Methanococcus maripaludis ilvB – Acetolactate synthase

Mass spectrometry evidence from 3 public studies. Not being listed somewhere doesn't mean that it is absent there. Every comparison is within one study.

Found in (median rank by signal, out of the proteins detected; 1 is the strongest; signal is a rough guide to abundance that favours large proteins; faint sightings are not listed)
- cultured cells; rank 140 of 730 (3 studies, 120 to 250)
- cultured cells (Methanococcus maripaludis with Desulfovibrio vulgaris); rank 680 of 3000 (1 study)

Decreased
- HR2 coculture sample 1000 vs ancestral coculture [syntrophic coculture of Methanococcus maripaludis and Desulfovibrio vulgaris]: 2.7× (n=5)